**GMP reductase (GMPR), Felis catus**

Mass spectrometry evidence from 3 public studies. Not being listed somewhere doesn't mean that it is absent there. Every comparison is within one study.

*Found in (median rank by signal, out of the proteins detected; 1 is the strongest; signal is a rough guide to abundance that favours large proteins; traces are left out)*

skeletal muscle  #550 of 2100 (1 study)
renal medulla  #650 of 2400 (1 study)
renal cortex  #1100 of 2600 (1 study)
blood serum  #1100 of 1600 (1 study)